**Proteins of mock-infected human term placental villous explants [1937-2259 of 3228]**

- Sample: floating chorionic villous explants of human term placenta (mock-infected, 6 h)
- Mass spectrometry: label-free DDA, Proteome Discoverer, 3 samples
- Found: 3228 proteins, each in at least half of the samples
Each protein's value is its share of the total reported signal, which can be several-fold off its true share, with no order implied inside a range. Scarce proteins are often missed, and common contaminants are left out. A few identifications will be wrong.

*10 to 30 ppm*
Gene	Accession	Description
ABRAXAS2	Q15018	BRISC complex subunit Abraxas 2
ACAD9	Q9H845	Complex I assembly factor ACAD9, mitochondrial
ACP1	P24666	Low molecular weight phosphotyrosine protein phosphatase
ADK	P55263	Adenosine kinase
AIMP2	Q13155	Aminoacyl tRNA synthase complex-interacting multifunctional protein 2
AIP	O00170	AH receptor-interacting protein
ALG6	Q9Y672	Dolichyl pyrophosphate Man9GlcNAc2 alpha-1,3-glucosyltransferase
ANXA8L1	Q5VT79	Annexin A8-like protein 1
AP1M1	Q9BXS5	AP-1 complex subunit mu-1
AP1S2	P56377	AP-1 complex subunit sigma-2
API5	Q9BZZ5	Apoptosis inhibitor 5
APOM	O95445	Apolipoprotein M
APOO	Q9BUR5	MICOS complex subunit MIC26
APPL1	Q9UKG1	DCC-interacting protein 13-alpha
ARHGEF6	Q15052	Rho guanine nucleotide exchange factor 6
ATG3	Q9NT62	Ubiquitin-like-conjugating enzyme ATG3
ATG9A	Q7Z3C6	Autophagy-related protein 9A
ATP5F1E	P56381	ATP synthase F(1) complex subunit epsilon, mitochondrial
ATP5MJ	P56378	ATP synthase F(0) complex subunit j, mitochondrial
ATXN2L	Q8WWM7	Ataxin-2-like protein
AUH	Q13825	Methylglutaconyl-CoA hydratase, mitochondrial
BAIAP2	Q9UQB8	BAR/IMD domain-containing adapter protein 2
BAX	Q07812	Apoptosis regulator BAX
BCAP29	Q9UHQ4	B-cell receptor-associated protein 29
BCKDHB	P21953	2-oxoisovalerate dehydrogenase subunit beta, mitochondrial
BDH2	Q9BUT1	Dehydrogenase/reductase SDR family member 6
BET1	O15155	BET1 homolog
BOLA2	Q9H3K6	BolA-like protein 2
BRD4	O60885	Bromodomain-containing protein 4
C11orf52	Q96A22	Uncharacterized protein C11orf52
C4BPA	P04003	C4b-binding protein alpha chain
C6orf47	O95873	Uncharacterized protein C6orf47
CACYBP	Q9HB71	Calcyclin-binding protein
CAMK2D	Q13557	Calcium/calmodulin-dependent protein kinase type II subunit delta
CARM1	Q86X55	Histone-arginine methyltransferase CARM1
CCN1	O00622	CCN family member 1
CCNY	Q8ND76	Cyclin-Y
CCS	O14618	Copper chaperone for superoxide dismutase
CD209	Q9NNX6	CD209 antigen
CD93	Q9NPY3	Complement component C1q receptor
CERS2	Q96G23	Ceramide synthase 2
CETN2	P41208	Centrin-2
CFH	P08603	Complement factor H
CGA	P01215	Glycoprotein hormones alpha chain
CLINT1	Q14677	Clathrin interactor 1
CLPTM1	O96005	Putative lipid scramblase CLPTM1
CNPY4	Q8N129	Protein canopy homolog 4
COL5A3	P25940	Collagen alpha-3(V) chain
COQ6	Q9Y2Z9	Ubiquinone biosynthesis monooxygenase COQ6, mitochondrial
CP	P00450	Ceruloplasmin
CPB2	Q96IY4	Carboxypeptidase B2
CPPED1	Q9BRF8	Serine/threonine-protein phosphatase CPPED1
CRKL	P46109	Crk-like protein
CTNNA2	P26232	Catenin alpha-2
CUL1	Q13616	Cullin-1
CYP20A1	Q6UW02	Cytochrome P450 20A1
DCAF1	Q9Y4B6	DDB1- and CUL4-associated factor 1
DIAPH1	O60610	Protein diaphanous homolog 1
DPP4	P27487	Dipeptidyl peptidase 4
DPT	Q07507	Dermatopontin
EDC4	Q6P2E9	Enhancer of mRNA-decapping protein 4
EFHD2	Q96C19	EF-hand domain-containing protein D2
EIF5B	O60841	Eukaryotic translation initiation factor 5B
EIF6	P56537	Eukaryotic translation initiation factor 6
ELOVL1	Q9BW60	Very long chain fatty acid elongase 1
EMC3	Q9P0I2	ER membrane protein complex subunit 3
EML2	O95834	Echinoderm microtubule-associated protein-like 2
ENDOD1	O94919	Endonuclease domain-containing 1 protein
EPS15	P42566	Epidermal growth factor receptor substrate 15
ERMP1	Q7Z2K6	Endoplasmic reticulum metallopeptidase 1
EXOC2	Q96KP1	Exocyst complex component 2
EXOC4	Q96A65	Exocyst complex component 4
EXOC7	Q9UPT5	Exocyst complex component 7
FAM136A	Q96C01	Protein FAM136A
FAM98A	Q8NCA5	Protein FAM98A
FAU	P62861	Ubiquitin-like FUBI-ribosomal protein eS30 fusion protein
FEN1	P39748	Flap endonuclease 1
FETUB	Q9UGM5	Fetuin-B
FMOD	Q06828	Fibromodulin
FXR2	P51116	RNA-binding protein FXR2
GAPVD1	Q14C86	GTPase-activating protein and VPS9 domain-containing protein 1
GBF1	Q92538	Golgi-specific brefeldin A-resistance guanine nucleotide exchange factor 1
GCA	P28676	Grancalcin
GCLC	P48506	Glutamate--cysteine ligase catalytic subunit
GDPD1	Q8N9F7	Lysophospholipase D GDPD1
GIMAP1	Q8WWP7	GTPase IMAP family member 1
GLRX5	Q86SX6	Glutaredoxin-related protein 5, mitochondrial
GNG2	P59768	Guanine nucleotide-binding protein G(I)/G(S)/G(O) subunit gamma-2
GORASP1	Q9BQQ3	Golgi reassembly-stacking protein 1
GORASP2	Q9H8Y8	Golgi reassembly-stacking protein 2
GPC3	P51654	Glypican-3
GRB2	P62993	Growth factor receptor-bound protein 2
GUCY1A2	P33402	Guanylate cyclase soluble subunit alpha-2
GUCY1B1	Q02153	Guanylate cyclase soluble subunit beta-1
HACE1	Q8IYU2	E3 ubiquitin-protein ligase HACE1
HMBS	P08397	Porphobilinogen deaminase
HMOX2	P30519	Heme oxygenase 2
HNRNPLL	Q8WVV9	Heterogeneous nuclear ribonucleoprotein L-like
HOOK3	Q86VS8	Protein Hook homolog 3
HSD17B11	Q8NBQ5	Estradiol 17-beta-dehydrogenase 11
IGF2R	P11717	Cation-independent mannose-6-phosphate receptor
IPO5	O00410	Importin-5
KIF2A	O00139	Kinesin-like protein KIF2A
LARS1	Q9P2J5	Leucine--tRNA ligase, cytoplasmic
LRCH4	O75427	Leucine-rich repeat and calponin homology domain-containing protein 4
LRPAP1	P30533	Alpha-2-macroglobulin receptor-associated protein
LSM3	P62310	U6 snRNA-associated Sm-like protein LSm3
LSM7	Q9UK45	U6 snRNA-associated Sm-like protein LSm7
LSS	P48449	Lanosterol synthase
LTBP2	Q14767	Latent-transforming growth factor beta-binding protein 2
LYPLA2	O95372	Acyl-protein thioesterase 2
MACROH2A2	Q9P0M6	Core histone macro-H2A.2
MCM3	P25205	DNA replication licensing factor MCM3
MCM4	P33991	DNA replication licensing factor MCM4
MECR	Q9BV79	Enoyl-[acyl-carrier-protein] reductase, mitochondrial
MFGE8	Q08431	Lactadherin
MGAT1	P26572	Alpha-1,3-mannosyl-glycoprotein 2-beta-N-acetylglucosaminyltransferase
MIA3	Q5JRA6	Transport and Golgi organization protein 1 homolog
MIX23	Q4VC31	Protein MIX23
MMRN1	Q13201	Multimerin-1
MT2A	P02795	Metallothionein-2
MTA2	O94776	Metastasis-associated protein MTA2
MTX2	O75431	Metaxin-2
MYCBP	Q99417	c-Myc-binding protein
MYO6	Q9UM54	Unconventional myosin-VI
MYZAP	P0CAP1	Myocardial zonula adherens protein
NAE1	Q13564	NEDD8-activating enzyme E1 regulatory subunit
NASP	P49321	Nuclear autoantigenic sperm protein
NDUFA6	P56556	NADH dehydrogenase [ubiquinone] 1 alpha subcomplex subunit 6
NDUFS4	O43181	NADH dehydrogenase [ubiquinone] iron-sulfur protein 4, mitochondrial
NECTIN2	Q92692	Nectin-2
NMT1	P30419	Glycylpeptide N-tetradecanoyltransferase 1
NNMT	P40261	Nicotinamide N-methyltransferase
NPLOC4	Q8TAT6	Nuclear protein localization protein 4 homolog
NRP1	O14786	Neuropilin-1
NTPCR	Q9BSD7	Cancer-related nucleoside-triphosphatase
NUP37	Q8NFH4	Nucleoporin Nup37
ORMDL3	Q8N138	ORM1-like protein 3
P2RX4	Q99571	P2X purinoceptor 4
PALM	O75781	Paralemmin-1
PAWR	Q96IZ0	PRKC apoptosis WT1 regulator protein
PCNA	P12004	Proliferating cell nuclear antigen
PDPR	Q8NCN5	Pyruvate dehydrogenase phosphatase regulatory subunit, mitochondrial
PDS5A	Q29RF7	Sister chromatid cohesion protein PDS5 homolog A
PDXDC1	Q6P996	Pyridoxal-dependent decarboxylase domain-containing protein 1
PEX14	O75381	Peroxisomal membrane protein PEX14
PFDN1	O60925	Prefoldin subunit 1
PFDN2	Q9UHV9	Prefoldin subunit 2
PFKM	P08237	ATP-dependent 6-phosphofructokinase, muscle type
PGM5	Q15124	Phosphoglucomutase-like protein 5
PHGDH	O43175	D-3-phosphoglycerate dehydrogenase
PIK3C2A	O00443	Phosphatidylinositol 4-phosphate 3-kinase C2 domain-containing subunit alpha
PITRM1	Q5JRX3	Presequence protease, mitochondrial
PLPBP	O94903	Pyridoxal phosphate homeostasis protein
POLR2B	P30876	DNA-directed RNA polymerase II subunit RPB2
PPM1A	P35813	Protein phosphatase 1A
PPP1R13L	Q8WUF5	RelA-associated inhibitor
PPP2R2A	P63151	Serine/threonine-protein phosphatase 2A 55 kDa regulatory subunit B alpha isoform
PRAF2	O60831	PRA1 family protein 2
PREP	P48147	Prolyl endopeptidase
PRKAA1	Q13131	5'-AMP-activated protein kinase catalytic subunit alpha-1
PRKG1	Q13976	cGMP-dependent protein kinase 1
PRPF3	O43395	U4/U6 small nuclear ribonucleoprotein Prp3
PTPRB	P23467	Receptor-type tyrosine-protein phosphatase beta
PTRHD1	Q6GMV3	Putative peptidyl-tRNA hydrolase PTRHD1
QDPR	P09417	Dihydropteridine reductase
RAB3GAP1	Q15042	Rab3 GTPase-activating protein catalytic subunit
RAB6D	Q53S08	Ras-related protein Rab-6D
RAC2	P15153	Ras-related C3 botulinum toxin substrate 2
RBM15	Q96T37	RNA-binding protein 15
RBM47	A0AV96	RNA-binding protein 47
RBM7	Q9Y580	RNA-binding protein 7
RDH10	Q8IZV5	Retinol dehydrogenase 10
RNF170	Q96K19	E3 ubiquitin-protein ligase RNF170
RNMT	O43148	mRNA cap guanine-N(7) methyltransferase
RPA1	P27694	Replication protein A 70 kDa DNA-binding subunit
SARNP	P82979	SAP domain-containing ribonucleoprotein
SEC16A	O15027	Protein transport protein Sec16A
SEPHS1	P49903	Selenide, water dikinase 1
SEPTIN6	Q14141	Septin-6
SF3B4	Q15427	Splicing factor 3B subunit 4
SF3B6	Q9Y3B4	Splicing factor 3B subunit 6
SH3KBP1	Q96B97	SH3 domain-containing kinase-binding protein 1
SLC25A12	O75746	Electrogenic aspartate/glutamate antiporter SLC25A12, mitochondrial
SLC38A10	Q9HBR0	Solute carrier family 38 member 10
SMAD2	Q15796	Mothers against decapentaplegic homolog 2
SMARCD2	Q92925	SWI/SNF-related matrix-associated actin-dependent regulator of chromatin subfamily D member 2
SNRPB2	P08579	U2 small nuclear ribonucleoprotein B''
SNX8	Q9Y5X2	Sorting nexin-8
SON	P18583	Protein SON
SPARC	P09486	SPARC
SPECC1L	Q69YQ0	Cytospin-A
SQSTM1	Q13501	Sequestosome-1
SRRM1	Q8IYB3	Serine/arginine repetitive matrix protein 1
SSRP1	Q08945	FACT complex subunit SSRP1
STAG2	Q8N3U4	Cohesin subunit SA-2
STAM2	O75886	Signal transducing adapter molecule 2
SULT1A4	P0DMN0	Sulfotransferase 1A4
SUPT16H	Q9Y5B9	FACT complex subunit SPT16
SUPT5H	O00267	Transcription elongation factor SPT5
SVIL	O95425	Supervillin
TAX1BP3	O14907	Tax1-binding protein 3
TBK1	Q9UHD2	Serine/threonine-protein kinase TBK1
TENM3	Q9P273	Teneurin-3
TEX10	Q9NXF1	Testis-expressed protein 10
THBD	P07204	Thrombomodulin
THOC2	Q8NI27	THO complex subunit 2
TIMM13	Q9Y5L4	Mitochondrial import inner membrane translocase subunit Tim13
TIMM8A	O60220	Mitochondrial import inner membrane translocase subunit Tim8 A
TIMMDC1	Q9NPL8	Complex I assembly factor TIMMDC1, mitochondrial
TM9SF4	Q92544	Transmembrane 9 superfamily member 4
TMSB4X	P62328	Thymosin beta-4
TOMM22	Q9NS69	Mitochondrial import receptor subunit TOM22 homolog
TRA2A	Q13595	Transformer-2 protein homolog alpha
TRIM16	O95361	Tripartite motif-containing protein 16
TRMT10C	Q7L0Y3	tRNA methyltransferase 10 homolog C
TXNDC12	O95881	Thioredoxin domain-containing protein 12
TXNDC17	Q9BRA2	Thioredoxin domain-containing protein 17
UBA6	A0AVT1	Ubiquitin-like modifier-activating enzyme 6
UBAP2L	Q14157	Ubiquitin-associated protein 2-like
UBTF	P17480	Nucleolar transcription factor 1
UCHL3	P15374	Ubiquitin carboxyl-terminal hydrolase isozyme L3
UNC13D	Q70J99	Protein unc-13 homolog D
USP43	Q70EL4	Ubiquitin carboxyl-terminal hydrolase 43
VPS13C	Q709C8	Intermembrane lipid transfer protein VPS13C
VPS36	Q86VN1	Vacuolar protein-sorting-associated protein 36
VPS4A	Q9UN37	Vacuolar protein sorting-associated protein 4A
VPS51	Q9UID3	Vacuolar protein sorting-associated protein 51 homolog
WASF2	Q9Y6W5	Actin-binding protein WASF2
XPO7	Q9UIA9	Exportin-7
YLPM1	P49750	YLP motif-containing protein 1
ZC3HAV1L	Q96H79	Zinc finger CCCH-type antiviral protein 1-like
ZFPL1	O95159	Zinc finger protein-like 1
ZNF22	P17026	Zinc finger protein 22

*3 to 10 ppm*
Gene name	Accession	Name
ALOX5	P09917	Polyunsaturated fatty acid 5-lipoxygenase
ANGPTL4	Q9BY76	Angiopoietin-related protein 4
ARHGEF2	Q92974	Rho guanine nucleotide exchange factor 2
ARL1	P40616	ADP-ribosylation factor-like protein 1
ARL8A	Q96BM9	ADP-ribosylation factor-like protein 8A
ASS1	P00966	Argininosuccinate synthase
ATP1B1	P05026	Sodium/potassium-transporting ATPase subunit beta-1
ATP6V1C1	P21283	V-type proton ATPase subunit C 1
BCL2	P10415	Apoptosis regulator Bcl-2
CASP1	P29466	Caspase-1
CCDC6	Q16204	Coiled-coil domain-containing protein 6
CD200	P41217	OX-2 membrane glycoprotein
CHERP	Q8IWX8	Calcium homeostasis endoplasmic reticulum protein
CNOT1	A5YKK6	CCR4-NOT transcription complex subunit 1
CNRIP1	Q96F85	CB1 cannabinoid receptor-interacting protein 1
COASY	Q13057	Bifunctional coenzyme A synthase
COPS3	Q9UNS2	COP9 signalosome complex subunit 3
COPS8	Q99627	COP9 signalosome complex subunit 8
CRIP1	P50238	Cysteine-rich protein 1
CSTF1	Q05048	Cleavage stimulation factor subunit 1
CTBP2	P56545	C-terminal-binding protein 2
CUL2	Q13617	Cullin-2
DDX23	Q9BUQ8	Probable ATP-dependent RNA helicase DDX23
DEGS1	O15121	Sphingolipid delta(4)-desaturase DES1
DPY30	Q9C005	Protein dpy-30 homolog
DUT	P33316	Deoxyuridine 5'-triphosphate nucleotidohydrolase, mitochondrial
DYNLRB1	Q9NP97	Dynein light chain roadblock-type 1
EBI3	Q14213	Interleukin-27 subunit beta
EDF1	O60869	Endothelial differentiation-related factor 1
EHD3	Q9NZN3	EH domain-containing protein 3
EIF1	P41567	Eukaryotic translation initiation factor 1
EPM2AIP1	Q7L775	EPM2A-interacting protein 1
EPN1	Q9Y6I3	Epsin-1
FAHD1	Q6P587	Oxaloacetate tautomerase FAHD1, mitochondrial
FAHD2A	Q96GK7	Oxaloacetate tautomerase FAHD2A, mitochondrial
FCGRT	P55899	IgG receptor FcRn large subunit p51
FN3KRP	Q9HA64	Ketosamine-3-kinase
GALE	Q14376	UDP-glucose 4-epimerase
GLYR1	Q49A26	Cytokine-like nuclear factor N-PAC
GPX3	P22352	Glutathione peroxidase 3
HDAC1	Q13547	Histone deacetylase 1
HDGFL2	Q7Z4V5	Hepatoma-derived growth factor-related protein 2
HTRA2	O43464	Serine protease HTRA2, mitochondrial
ISOC2	Q96AB3	Isochorismatase domain-containing protein 2
ITIH1	P19827	Inter-alpha-trypsin inhibitor heavy chain H1
ITPA	Q9BY32	Inosine triphosphate pyrophosphatase
LAMTOR3	Q9UHA4	Ragulator complex protein LAMTOR3
LARP1	Q6PKG0	La-related protein 1
LNPK	Q9C0E8	Endoplasmic reticulum junction formation protein lunapark
MPI	P34949	Mannose-6-phosphate isomerase
NAXD	Q8IW45	ATP-dependent (S)-NAD(P)H-hydrate dehydratase
NCK2	O43639	Cytoplasmic protein NCK2
NUP43	Q8NFH3	Nucleoporin Nup43
PEF1	Q9UBV8	Peflin
PIP4K2A	P48426	Phosphatidylinositol 5-phosphate 4-kinase type-2 alpha
PLEK	P08567	Pleckstrin
PLRG1	O43660	Pleiotropic regulator 1
PLVAP	Q9BX97	Plasmalemma vesicle-associated protein
POF1B	Q8WVV4	Protein POF1B
PPP1R12B	O60237	Protein phosphatase 1 regulatory subunit 12B
PPP1R7	Q15435	Protein phosphatase 1 regulatory subunit 7
PRPS2	P11908	Ribose-phosphate pyrophosphokinase 2
RAB31	Q13636	Ras-related protein Rab-31
RAB6C	Q9H0N0	Ras-related protein Rab-6C
RBP1	P09455	Retinol-binding protein 1
RPA3	P35244	Replication protein A 14 kDa subunit
RTCA	O00442	RNA 3'-terminal phosphate cyclase
SAMM50	Q9Y512	Sorting and assembly machinery component 50 homolog
SIGLEC6	O43699	Sialic acid-binding Ig-like lectin 6
SLC27A6	Q9Y2P4	Long-chain fatty acid transport protein 6
SLC9A1	P19634	Sodium/hydrogen exchanger 1
SMCHD1	A6NHR9	Structural maintenance of chromosomes flexible hinge domain-containing protein 1
SMU1	Q2TAY7	WD40 repeat-containing protein SMU1
SQOR	Q9Y6N5	Sulfide:quinone oxidoreductase, mitochondrial
STING1	Q86WV6	Stimulator of interferon genes protein
STX3	Q13277	Syntaxin-3
STXBP6	Q8NFX7	Syntaxin-binding protein 6
TBCB	Q99426	Tubulin-folding cofactor B
TBL1XR1	Q9BZK7	F-box-like/WD repeat-containing protein TBL1XR1
TFAP2A	P05549	Transcription factor AP-2-alpha
TGOLN2	O43493	Trans-Golgi network integral membrane protein 2
TIMP3	P35625	Metalloproteinase inhibitor 3
TMUB1	Q9BVT8	Transmembrane and ubiquitin-like domain-containing protein 1
TRIM29	Q14134	Tripartite motif-containing protein 29
UFSP2	Q9NUQ7	Ufm1-specific protease 2
USP8	P40818	Ubiquitin carboxyl-terminal hydrolase 8
VAC14	Q08AM6	Protein VAC14 homolog
XPC	Q01831	DNA repair protein complementing XP-C cells
YTHDF3	Q7Z739	YTH domain-containing family protein 3